# A0A3Q1MHP4 (Uncharacterized protein) in Bos taurus

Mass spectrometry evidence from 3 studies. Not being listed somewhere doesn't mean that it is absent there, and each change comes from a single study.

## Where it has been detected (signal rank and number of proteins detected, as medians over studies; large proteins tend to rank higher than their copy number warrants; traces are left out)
• longissimus thoracis muscle  no. 400 of 600 (1 study)
• submandibular gland  no. 1500 of 3100 (1 study)

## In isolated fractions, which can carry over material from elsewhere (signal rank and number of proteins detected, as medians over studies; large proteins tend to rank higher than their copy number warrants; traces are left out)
• heart, mitochondria  no. 540 of 3500 (1 study)